# UBC1, Ubiquitin-conjugating enzyme E2 1 in Arabidopsis thaliana

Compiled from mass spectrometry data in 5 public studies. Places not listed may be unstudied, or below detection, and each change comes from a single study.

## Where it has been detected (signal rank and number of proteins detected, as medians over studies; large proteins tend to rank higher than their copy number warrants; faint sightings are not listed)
- whole plant — rank 3000 of 7700 (2 studies, 2600 to 3400)
- seedling — rank 3000 of 6300 (2 studies, 2900 to 3100)
- seed — rank 3600 of 7800 (1 study)

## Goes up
- nitrogen starvation vs control with nitrogen, in atg7 knockout — Arabidopsis thaliana plants — 1.7x (n=4)
- nitrogen starvation vs control with nitrogen, in atg8 nine-gene mutant — Arabidopsis thaliana plants — 1.6x (n=4)